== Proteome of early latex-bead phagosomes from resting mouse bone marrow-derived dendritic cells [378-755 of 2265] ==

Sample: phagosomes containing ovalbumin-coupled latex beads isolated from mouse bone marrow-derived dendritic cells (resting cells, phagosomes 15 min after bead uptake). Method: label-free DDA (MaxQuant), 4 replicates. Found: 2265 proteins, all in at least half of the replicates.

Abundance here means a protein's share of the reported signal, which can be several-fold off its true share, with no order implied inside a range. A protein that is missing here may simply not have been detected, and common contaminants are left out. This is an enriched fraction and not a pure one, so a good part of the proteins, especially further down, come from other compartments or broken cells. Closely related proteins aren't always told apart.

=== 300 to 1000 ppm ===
Symbol	Protein name	Annotated in
Abi1	Abl interactor 1	cytoplasm and nucleus
Acsl1	Long-chain-fatty-acid--CoA ligase 1	
Aldh2	Aldehyde dehydrogenase, mitochondrial	mitochondrion
Aldoa	Fructose-bisphosphate aldolase A	cytoplasm and myofibril
Ap2b1	AP-2 complex subunit beta	cell membrane and membrane
Arhgef2	Rho guanine nucleotide exchange factor 2	
Capn1	Calpain-1 catalytic subunit	cytoplasm and cell membrane
Capzb	F-actin-capping protein subunit beta	cytoplasm and cytoskeleton
Cdc37	Hsp90 co-chaperone Cdc37	cytoplasm
Cds2	Phosphatidate cytidylyltransferase 2	endoplasmic reticulum
Clint1	Clathrin interactor 1	
Clta	Clathrin light chain A	
Cotl1	Coactosin-like protein	cytoplasm and cytoskeleton
Ctnnd1	Catenin (Cadherin associated protein), delta 1, isoform CRA_a	
Ddost	Dolichyl-diphosphooligosaccharide--protein glycosyltransferase 48 kDa subunit	endoplasmic reticulum
Dnaja1	DnaJ homolog subfamily A member 1	membrane and cytoplasm
Dnajb1	DnaJ homolog subfamily B member 1	cytoplasm and nucleus
Eif4a1	Eukaryotic initiation factor 4A-I	cytoplasm and perinuclear region
Epn1	Epsin-1	cytoplasm and cell membrane
Gm10094	Histone deacetylase complex subunit SAP18	
Gm8730	Uncharacterized protein	
H2-DMb1	Class II histocompatibility antigen, M beta 1 chain	
Hexb	Beta-hexosaminidase subunit beta	lysosome and cytoplasmic vesicle
Icam1	Intercellular adhesion molecule 1	membrane
Lmbrd1	Lysosomal cobalamin transport escort protein LMBD1	endoplasmic reticulum and lysosome
Lmnb1	Lamin-B1	nucleus
Lrrc8d	Volume-regulated anion channel subunit LRRC8D	cell membrane and endoplasmic reticulum
Matr3	Matrin-3	nucleus
Mrc1	Macrophage mannose receptor 1	endosome membrane and cell membrane
Pstpip2	Proline-serine-threonine phosphatase-interacting protein 2	cytoplasm and membrane
Rab5a	Ras-related protein Rab-5A	cell membrane and early endosome membrane
Ralb	Ras-related protein Ral-B	cell membrane and midbody
Raly	RNA-binding protein Raly	nucleus
Rps28	Small ribosomal subunit protein eS28	cytoplasm and cytosol
Rps8	Small ribosomal subunit protein eS8	cytoplasm and membrane
Sacm1l	Phosphatidylinositol-3-phosphatase SAC1	endoplasmic reticulum and Golgi
Sec61b	Protein transport protein Sec61 subunit beta	endoplasmic reticulum
Sh3pxd2b	SH3 and PX domain-containing protein 2B	cytoplasm and cell projection
Slc2a6	Solute carrier family 2, facilitated glucose transporter member 6	lysosome
Slc3a2	Amino acid transporter heavy chain SLC3A2	apical cell membrane and cell membrane
Smap2	Stromal membrane-associated protein 2	cytoplasm
Supt16	FACT complex subunit SPT16	
Tmpo	Lamina-associated polypeptide 2, isoforms beta/delta/epsilon/gamma	nucleus and chromosome
Tpd52	Tumor protein D52	
Tpd52l2	Tumor protein D52-like 2, isoform CRA_c	
Ubxn4	UBX domain-containing protein 4	endoplasmic reticulum and nucleus
Uqcrc2	Cytochrome b-c1 complex subunit 2, mitochondrial	mitochondrion
Vdac2	Non-selective voltage-gated ion channel VDAC2	mitochondrion and membrane
Vti1a	Vesicle transport through interaction with t-SNAREs homolog 1A	Golgi

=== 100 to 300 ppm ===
Gene	Name	Annotated in
Aak1	AP2-associated protein kinase 1	cell membrane and membrane
Aatk	Apoptosis-associated tyrosine kinase	
Abhd12	Lysophosphatidylserine lipase ABHD12	endoplasmic reticulum and mitochondrion
Abi3	ABI gene family member 3	cytoplasm
Acat1	Acetyl-CoA acetyltransferase, mitochondrial	mitochondrion
Acsl5	Long-chain-fatty-acid--CoA ligase 5	mitochondrion and endoplasmic reticulum
Actl6a	Actin-like protein 6A	nucleus
Actn4	Alpha-actinin-4	nucleus and cytoplasm
Actr3	Actin-related protein 3	cytoplasm and cytoskeleton
Adam9	Disintegrin and metalloproteinase domain-containing protein 9	cell membrane
Adpgk	ADP-dependent glucokinase	secreted
Adrm1	Proteasomal ubiquitin receptor ADRM1	cytoplasm and nucleus
Agfg1	Arf-GAP domain and FG repeat-containing protein 1	nucleus and cytoplasmic vesicle
Ahcyl2	Adenosylhomocysteinase	
Ak2	Adenylate kinase 2, mitochondrial	mitochondrion
Alkbh5	RNA demethylase ALKBH5	nucleus
Alox5	Polyunsaturated fatty acid 5-lipoxygenase	cytoplasm and nucleus
Amfr	E3 ubiquitin-protein ligase AMFR	endoplasmic reticulum
Ap1s1	AP-1 complex subunit sigma-1A	Golgi and cytoplasmic vesicle membrane
Ap3d1	AP-3 complex subunit delta-1	cytoplasm and Golgi
Aplp2	Amyloid-like protein 2	
Apobr	Apolipoprotein B receptor	cell membrane
App	Amyloid-beta precursor protein	cell membrane and membrane
Arhgap17	Rho GTPase-activating protein 17	membrane and cytoplasm
Arhgef1	Rho guanine nucleotide exchange factor 1	
Arpc1b	Actin-related protein 2/3 complex subunit 1B	cytoplasm and cytoskeleton
Asah1	Acid ceramidase	lysosome and secreted
Atl3	Atlastin-3	endoplasmic reticulum
Atp13a1	Endoplasmic reticulum transmembrane helix translocase	endoplasmic reticulum
Atp2b1	Plasma membrane calcium-transporting ATPase 1	cell membrane and basolateral cell membrane
Atp5mf	ATP synthase F(0) complex subunit f, mitochondrial	mitochondrion
Atp5pb	ATP synthase peripheral stalk subunit b, mitochondrial	mitochondrion
Atp6v0d2	V-type proton ATPase subunit d 2	
Atp6v1h	V-type proton ATPase subunit H	cytoplasmic vesicle and clathrin-coated vesicle membrane
Bax	Apoptosis regulator BAX	mitochondrion and cytoplasm
Bclaf1	Bcl-2-associated transcription factor 1	cytoplasm and nucleus
Bgn	Biglycan	secreted and extracellular space
Bin2	Bridging integrator 2	
Bmp2k	BMP-2-inducible protein kinase	nucleus
Calu	Calumenin	
Capn2	Calpain-2 catalytic subunit	cytoplasm and cell membrane
Capza2	F-actin-capping protein subunit alpha-2	
Cast	Calpastatin	
Ccdc50	Coiled-coil domain-containing protein 50	cytoplasm
Ccl6	C-C motif chemokine 6	secreted
Cct3	T-complex protein 1 subunit gamma	cytoplasm
Cct4	T-complex protein 1 subunit delta	cytoplasm and melanosome
Cd274	Programmed cell death 1 ligand 1	cell membrane and early endosome membrane
Cd68	Macrosialin	endosome membrane and lysosome
Cd80	T-lymphocyte activation antigen CD80	cell membrane
Cd82	CD82 antigen	cell membrane and cytoplasmic vesicle
Cd93	Complement component C1q receptor	cell membrane
Cdc42ep4	Cdc42 effector protein 4	endomembrane system and cytoplasm
Cdk17	Cyclin-dependent kinase 17	
Cdkn2aip	CDKN2A-interacting protein	nucleus and nucleoplasm
Cep170	Centrosomal protein of 170 kDa	
Chd4	Chromodomain-helicase-DNA-binding protein 4	
Chmp1b1	Charged multivesicular body protein 1B1	cytoplasm and cytosol
Chmp2a	Charged multivesicular body protein 2a	late endosome membrane and cytoplasm
Chtop	Chromatin target of PRMT1 protein	nucleus and nucleolus
Cirbp	Cold-inducible RNA-binding protein	nucleus and nucleoplasm
Clasp2	CLIP-associating protein 2	
Clic1	Chloride intracellular channel protein 1	nucleus and cytoplasm
Clptm1	Putative lipid scramblase CLPTM1	membrane
Col12a1	Collagen alpha-1(XII) chain	
Copb2	Coatomer subunit beta'	cytoplasm and cytosol
Copg1	Coatomer subunit gamma-1	cytoplasm and cytosol
Coro2a	Coronin-2A	
Cox4i1	Cytochrome c oxidase subunit 4 isoform 1, mitochondrial	mitochondrion
Creld2	Protein disulfide isomerase Creld2	endoplasmic reticulum
Crtc3	CREB-regulated transcription coactivator 3	nucleus and cytoplasm
Cs	Citrate synthase, mitochondrial	mitochondrion
Ctnnb1	Catenin beta-1	cytoplasm and nucleus
Ctsb	Cathepsin B	lysosome and melanosome
Cyb5	Cytochrome b-5, isoform CRA_a	
Cyb5b	Cytochrome b5 type B	mitochondrion
Dbnl	Drebrin-like protein	cytoplasm and cytoskeleton
Ddx17	Probable ATP-dependent RNA helicase DDX17	nucleus and nucleolus
Ddx21	Nucleolar RNA helicase 2	nucleus and nucleolus
Ddx23	MCG18410, isoform CRA_a	
Dhx9	ATP-dependent RNA helicase A	nucleus and nucleoplasm
Diaph2	Protein diaphanous homolog 2	
Dld	Dihydrolipoyl dehydrogenase, mitochondrial	mitochondrion and nucleus
Dlst	Dihydrolipoyllysine-residue succinyltransferase component of 2-oxoglutarate dehydrogenase complex, mitochondrial	mitochondrion and nucleus
Dnaja2	DnaJ homolog subfamily A member 2	membrane
Dnajc10	DnaJ homolog subfamily C member 10	endoplasmic reticulum
Dnajc8	DnaJ homolog subfamily C member 8	
Dnm2	Dynamin-2	
Dock10	Dedicator of cytokinesis protein 10	nucleus and cytoplasm
Ece1	Endothelin-converting enzyme 1	cell membrane
Eea1	Early endosome antigen 1	cytoplasm and early endosome membrane
Eef1g	Elongation factor 1-gamma	
Eftud2	116 kDa U5 small nuclear ribonucleoprotein component	
Ehbp1l1	EH domain-binding protein 1-like protein 1	
Ehd4	EH domain-containing protein 4	early endosome membrane and recycling endosome membrane
Eif2s1	Eukaryotic translation initiation factor 2 subunit 1	cytoplasm and stress granule
Eif2s2	Eukaryotic translation initiation factor 2 subunit 2	cytoplasm and cytosol
Eif3b	Eukaryotic translation initiation factor 3 subunit B	cytoplasm and stress granule
Emc2	ER membrane protein complex subunit 2	endoplasmic reticulum
Emc8	ER membrane protein complex subunit 8	
Eno1	Alpha-enolase	cytoplasm and cell membrane
Epb41l2	Band 4.1-like protein 2	cytoplasm and cytoskeleton
Eprs1	Bifunctional glutamate/proline--tRNA ligase	cytoplasm and cytosol
Eps15	Epidermal growth factor receptor substrate 15	cytoplasm and cell membrane
Erlin2	Erlin-2	endoplasmic reticulum
Esyt2	Extended synaptotagmin-2	cell membrane and endoplasmic reticulum
Etfa	Electron transfer flavoprotein subunit alpha, mitochondrial	mitochondrion
Etfb	Electron transfer flavoprotein subunit beta	mitochondrion
Ewsr1	RNA-binding protein EWS	
Fam98b	Protein FAM98B	nucleus and cytoplasm
Farsa	Phenylalanine--tRNA ligase alpha subunit	
Fcer1g	High affinity immunoglobulin epsilon receptor subunit gamma	cell membrane
Fcgr1	High affinity immunoglobulin gamma Fc receptor I	cell membrane
Fermt3	Fermitin family homolog 3	cell projection and podosome
Fmnl1	Formin-like protein 1	cytoplasm and cell membrane
Fnbp1	Formin-binding protein 1	cytoplasm and cytoskeleton
G3bp1	Ras GTPase-activating protein-binding protein 1	cytoplasm and cytosol
Gas7	Growth arrest-specific protein 7	
Gbp5	Guanylate-binding protein 5	cytoplasmic vesicle membrane and Golgi
Gigyf2	PERQ amino acid-rich with GYF domain-containing protein 2	
Git2	ARF GTPase-activating protein GIT2	
Glipr2	Golgi-associated plant pathogenesis-related protein 1	Golgi
Gm10260	Small ribosomal subunit protein uS13	
Gm20431	Protein Gm20431	
Gm9825	Uncharacterized protein	
Gnai3	Guanine nucleotide-binding protein G(i) subunit alpha-3	cytoplasm and cell membrane
Gns	N-acetylglucosamine-6-sulfatase	lysosome
Golga2	Golgin subfamily A member 2	Golgi and endoplasmic reticulum
Golga4	Golgin subfamily A member 4	cytoplasm and Golgi
Golga5	Golgin subfamily A member 5	Golgi
Gsdmd	Gasdermin-D	cytoplasm and cytosol
H1-0	Histone H1.0	nucleus and chromosome
H1-5	Histone H1.5	nucleus and chromosome
Hacd2	Very-long-chain (3R)-3-hydroxyacyl-CoA dehydratase 2	endoplasmic reticulum
Hadha	Trifunctional enzyme subunit alpha, mitochondrial	mitochondrion
Hdlbp	Vigilin	cytoplasm and nucleus
Hmgb2	High mobility group protein B2	nucleus and chromosome
Hmox2	Heme oxygenase 2	microsome membrane and endoplasmic reticulum
Hnrnpd	Heterogeneous nuclear ribonucleoprotein D0	nucleus and cytoplasm
Hnrnph3	MCG11326, isoform CRA_b	
Hnrnpll	Heterogeneous nuclear ribonucleoprotein L-like	
Hnrnpr	Heterogeneous nuclear ribonucleoprotein R	
Hnrnpul1	Heterogeneous nuclear ribonucleoprotein U-like protein 1	nucleus
Hs1bp3	HCLS1-binding protein 3	
Hsd17b4	Peroxisomal multifunctional enzyme type 2	peroxisome
Inpp5d	Phosphatidylinositol 3,4,5-trisphosphate 5-phosphatase 1	cytoplasm and cell membrane
Ist1	IST1 homolog	cytoplasmic vesicle and cytoplasm
Itsn1	Intersectin-1	endomembrane system and synapse
Khsrp	Far upstream element-binding protein 2	nucleus and cytoplasm
Kif5b	Kinesin-1 heavy chain	cytoplasm and cytoskeleton
Kpna4	Importin subunit alpha-3	cytoplasm and nucleus
Kras	GTPase KRas	cell membrane and endomembrane system
Kxd1	KxDL motif-containing protein 1	
Larp1	La-related protein 1	cytoplasm and cytoplasmic granule
Lgals3bp	Galectin-3-binding protein	secreted and extracellular space
Lgals9	Galectin-9	cytoplasm and nucleus
Lima1	LIM domain and actin-binding protein 1	cytoplasm and cell junction
Lmnb2	Lamin-B2	nucleus
Lpl	Lipoprotein lipase	cell membrane and secreted
Lrch4	Leucine-rich repeat and calponin homology domain-containing protein 4	cell membrane
Lsm12	Protein LSM12	cytoplasm
Lsm14a	Protein LSM14 homolog A	cytoplasm and p-body
Lyn	Tyrosine-protein kinase Lyn	cell membrane and nucleus
Macroh2a1	Core histone macro-H2A.1	nucleus and chromosome
Man2b1	Lysosomal alpha-mannosidase	lysosome
Map7d1	MAP7 domain-containing protein 1	
Mfap1	Microfibrillar-associated protein 1	
Mfge8	Lactadherin	membrane and secreted
Mpeg1	Macrophage-expressed gene 1 protein	cytoplasmic vesicle membrane and cytoplasmic vesicle
Mrpl40	39S ribosomal protein L40, mitochondrial	
Mtrex	Exosome RNA helicase MTR4	nucleus and nucleoplasm
Myadm	Myeloid-associated differentiation marker	membrane
Mybbp1a	Myb-binding protein 1A	nucleus and nucleolus
Myo1c	Unconventional myosin-Ic	cytoplasm and nucleus
Myo1g	Unconventional myosin-Ig	cell membrane and cell projection
Myo5a	Unconventional myosin-Va	
Ncln	Nicalin	
Necap2	Adaptin ear-binding coat-associated protein 2	cytoplasmic vesicle and clathrin-coated vesicle membrane
Nob1	RNA-binding protein NOB1	nucleus
Nono	Non-POU domain-containing octamer-binding protein	nucleus and nucleolus
Nop58	Nucleolar protein 58	nucleus and nucleolus
Npm3	Nucleoplasmin-3	nucleus and nucleolus
Numa1	Nuclear mitotic apparatus protein 1	nucleus and nucleoplasm
Nup153	Nuclear pore complex protein Nup153	nucleus and nuclear pore complex
Nup214	Nuclear pore complex protein Nup214	nucleus and nuclear pore complex
Nup98	Nuclear pore complex protein Nup98-Nup96	nucleus and nuclear pore complex
Os9	Protein OS-9	endoplasmic reticulum
Oxsr1	Serine/threonine-protein kinase OSR1	cytoplasm
P4ha1	Prolyl 4-hydroxylase subunit alpha-1	endoplasmic reticulum
Pak2	Serine/threonine-protein kinase PAK 2	cytoplasm and nucleus
Palld	Palladin	cytoplasm and cytoskeleton
Parp1	Poly (ADP-ribose) polymerase family, member 1	
Pcnp	PEST proteolytic signal-containing nuclear protein	nucleus
Pdlim2	PDZ and LIM domain protein 2	cytoplasm and cytoskeleton
Pgam1	Phosphoglycerate mutase 1	
Pi4k2a	Phosphatidylinositol 4-kinase type 2-alpha	Golgi and membrane raft
Pip4p1	Type 1 phosphatidylinositol 4,5-bisphosphate 4-phosphatase	late endosome membrane and lysosome
Pirb	Paired immunoglobulin-like receptor B	cell membrane
Pkm	Pyruvate kinase PKM	cytoplasm and nucleus
Plod3	Multifunctional procollagen lysine hydroxylase and glycosyltransferase LH3	rough endoplasmic reticulum and endoplasmic reticulum
Plxdc2	Plexin domain-containing protein 2	membrane
Pnn	Pinin	nucleus and cell junction
Pon3	Serum paraoxonase/lactonase 3	secreted and extracellular space
Por	NADPH--cytochrome P450 reductase	endoplasmic reticulum
Ppib	Peptidyl-prolyl cis-trans isomerase B	endoplasmic reticulum and melanosome
Ppp1r12a	Protein phosphatase 1 regulatory subunit 12A	cytoplasm and cytoskeleton
Ppp1r9b	Neurabin-2	cytoplasm and cytoskeleton
Prkcd	Protein kinase C delta type	cytoplasm and perinuclear region
Prpf8	Pre-mRNA-processing-splicing factor 8	nucleus
Psmc2	26S proteasome regulatory subunit 7	cytoplasm
Ptpn2	Tyrosine-protein phosphatase non-receptor type 2	endoplasmic reticulum and nucleus
Ptpn6	Tyrosine-protein phosphatase non-receptor type 6	cytoplasm and nucleus
Purb	Transcriptional regulator protein Pur-beta	nucleus
Q6PIU9	Uncharacterized protein FLJ45252 homolog	
Rab11fip1	Rab11 family-interacting protein 1	
Rab14	Ras-related protein Rab-14	recycling endosome and early endosome membrane
Rac1	Ras-related C3 botulinum toxin substrate 1	cell membrane and melanosome
Rala	Ras-related protein Ral-A	cell membrane and cleavage furrow
Rbm39	RNA-binding protein 39	
Rbm7	RNA-binding protein 7	nucleus and nucleoplasm
Rcn2	Reticulocalbin-2	endoplasmic reticulum
Rdx	Radixin	cell membrane and cytoplasm
Reep5	Receptor accessory protein 5, isoform CRA_a	
Rftn1	Raftlin	cell membrane and cytoplasm
Rpl21	Large ribosomal subunit protein eL21	cytoplasm and cytosol
Rpl22	Large ribosomal subunit protein eL22	cytoplasm
Rpl24	Large ribosomal subunit protein eL24	cytoplasm
Rpl32	Large ribosomal subunit protein eL32	cytoplasm
Rprd2	Regulation of nuclear pre-mRNA domain-containing protein 2	
Rps16	Small ribosomal subunit protein uS9	cytoplasm and nucleus
Rps27l	Small ribosomal subunit protein eS27-like	
Rps29	Small ribosomal subunit protein uS14	cytoplasm and cytosol
Rtcb	RNA-splicing ligase RtcB homolog	nucleus and cytoplasm
Rufy1	RUN and FYVE domain-containing protein 1	early endosome membrane
Sdha	Succinate dehydrogenase [ubiquinone] flavoprotein subunit, mitochondrial	mitochondrion
Sec22b	Vesicle-trafficking protein SEC22b	endoplasmic reticulum and Golgi
Sec23ip	SEC23-interacting protein	
Sec62	Translocation protein SEC62	endoplasmic reticulum
Septin8	Septin-8	cytoplasm and cytoskeleton
Sf3a2	Splicing factor 3A subunit 2	
Sf3a3	Splicing factor 3A subunit 3	nucleus
Sf3b1	Splicing factor 3B subunit 1	
Sf3b2	Splicing factor 3B subunit 2	nucleus
Sgpp1	Sphingosine-1-phosphate phosphatase 1	endoplasmic reticulum and cell membrane
Sh3bgrl3	SH3 domain-binding glutamic acid-rich-like protein 3	cytoplasm and cytosol
Sh3gl1	Endophilin-A2	cytoplasm and early endosome membrane
Sh3glb1	Endophilin-B1	cytoplasm and Golgi
Sirpa	Signal-regulatory protein alpha	
Slain2	SLAIN motif-containing protein 2	cytoplasm and cytoskeleton
Slc16a1	Monocarboxylate transporter 1	cell membrane and basolateral cell membrane
Slc1a5	Neutral amino acid transporter ASCT2	
Slc25a13	Electrogenic aspartate/glutamate antiporter SLC25A13, mitochondrial	mitochondrion
Slc25a3	Solute carrier family 25 member 3	mitochondrion
Sltm	SAFB-like transcription modulator	nucleus
Smarca4	Transcription activator BRG1	
Snrpd2	Small nuclear ribonucleoprotein Sm D2	cytoplasm and cytosol
Snx18	Sorting nexin	
Snx27	Sorting nexin-27	early endosome membrane and cytoplasm
Snx3	Sorting nexin 3	
Snx5	Sorting nexin-5	endosome and early endosome
Snx9	Sorting nexin-9	cytoplasmic vesicle membrane and cell membrane
Soat1	Sterol O-acyltransferase 1	endoplasmic reticulum
Sphkap	A-kinase anchor protein SPHKAP	cytoplasm
Sptan1	Spectrin alpha chain, non-erythrocytic 1	cytoplasm and cytoskeleton
Sptbn1	Spectrin beta chain, non-erythrocytic 1	cytoplasm and cytoskeleton
Sptlc1	Serine palmitoyltransferase 1	endoplasmic reticulum
Sptlc2	Serine palmitoyltransferase 2	endoplasmic reticulum
Srp72	Signal recognition particle subunit SRP72	
Srrt	Serrate RNA effector molecule homolog	nucleus and nucleoplasm
Srsf1	Serine/arginine-rich splicing factor 1	cytoplasm and nucleus
Srsf2	Serine/arginine-rich splicing factor 2	nucleus and nucleoplasm
Srsf5	Serine/arginine-rich splicing factor 5	nucleus
Srsf6	Serine/arginine-rich splicing factor 6	nucleus
Srsf7	Serine/arginine-rich splicing factor 7	nucleus and cytoplasm
Ssr3	Translocon-associated protein subunit gamma	endoplasmic reticulum
Stam2	Signal transducing adapter molecule 2	cytoplasm and early endosome membrane
Sting1	Stimulator of interferon genes protein	endoplasmic reticulum and cytoplasm
Stoml2	Stomatin-like protein 2, mitochondrial	cell membrane and mitochondrion
Sts	Steryl-sulfatase	microsome membrane and endoplasmic reticulum
Stt3a	Dolichyl-diphosphooligosaccharide--protein glycosyltransferase subunit STT3A	endoplasmic reticulum
Surf4	Surfeit locus protein 4	endoplasmic reticulum and Golgi
Syn1	Synapsin-1	synapse and Golgi
Synpo	Synaptopodin	cytoplasm and cytoskeleton
Tap2	Antigen peptide transporter 2	endoplasmic reticulum
Tcf20	Transcription factor 20	nucleus
Tecr	Very-long-chain enoyl-CoA reductase	endoplasmic reticulum
Tex264	Testis-expressed protein 264 homolog	endoplasmic reticulum and cytoplasmic vesicle
Tkt	Transketolase	
Tmed10	Transmembrane emp24 domain-containing protein 10	endoplasmic reticulum and Golgi
Tmem109	Voltage-gated monoatomic cation channel TMEM109	nucleus and endoplasmic reticulum
Tmem154	Transmembrane protein 154	membrane
Tmem30a	Cell cycle control protein 50A	membrane and cell membrane
Tmem63a	Mechanosensitive cation channel TMEM63A	lysosome and early endosome membrane
Tmod3	Tropomodulin-3	cytoplasm and cytoskeleton
Tom1	Target of Myb1 membrane trafficking protein	cytoplasm and endosome membrane
Tomm22	Mitochondrial import receptor subunit TOM22 homolog	mitochondrion
Tomm34	Mitochondrial import receptor subunit TOM34	cytoplasm and mitochondrion
Tomm70	Mitochondrial import receptor subunit TOM70	mitochondrion
Tor1aip1	Torsin-1A-interacting protein 1	nucleus
Tpcn2	Two pore channel protein 2	late endosome membrane and lysosome
Tpi1	Triosephosphate isomerase	cytoplasm
Tpm3	Tropomyosin alpha-3 chain	cytoplasm and cytoskeleton
Tpr	Nuclear pore complex-associated intranuclear coiled-coil protein TPR	
Trip12	E3 ubiquitin-protein ligase TRIP12	nucleus and nucleoplasm
Trpv2	Transient receptor potential cation channel subfamily V member 2	cell membrane and cytoplasm
Tspan31	Tetraspanin-31	membrane
Tuba4a	Tubulin alpha-4A chain	cytoplasm and cytoskeleton
Txn	Thioredoxin	nucleus and cytoplasm
Txndc5	Thioredoxin domain-containing protein 5	
Ubap2l	Ubiquitin-associated protein 2-like	nucleus and chromosome
Uggt1	UDP-glucose:glycoprotein glucosyltransferase 1	endoplasmic reticulum
Unc93b1	Protein unc-93 homolog B1	endoplasmic reticulum and endosome
Vamp4	Vesicle-associated membrane protein 4	
Vamp8	Vesicle-associated membrane protein 8	lysosome and late endosome membrane
Vdac1	Non-selective voltage-gated ion channel VDAC1	mitochondrion and cell membrane
Vps13c	Intermembrane lipid transfer protein VPS13C	mitochondrion and lipid droplet
Vps26b	Vacuolar protein sorting-associated protein 26B	cytoplasm and membrane
Vps41	Vacuolar protein sorting-associated protein 41 homolog	endosome membrane and late endosome membrane
Was	Actin nucleation-promoting factor WAS	cytoplasm and cytoskeleton
Wdfy4	Protein Wdfy4	
Wdr5	WD repeat-containing protein 5	nucleus
Wdr91	WD repeat-containing protein 91	
Xpr1	Xenotropic and polytropic retrovirus receptor 1	
Xrn2	5'-3' exoribonuclease 2	nucleus and nucleolus
Ybx3	Y-box-binding protein 3	cytoplasm and nucleus
Ywhae	14-3-3 protein epsilon	nucleus and cytoplasm
Ywhah	14-3-3 protein eta	cytoplasm
Zc3hav1	Zinc finger CCCH-type antiviral protein 1	cytoplasm and nucleus
Zyx	Zyxin	cytoplasm and cytoskeleton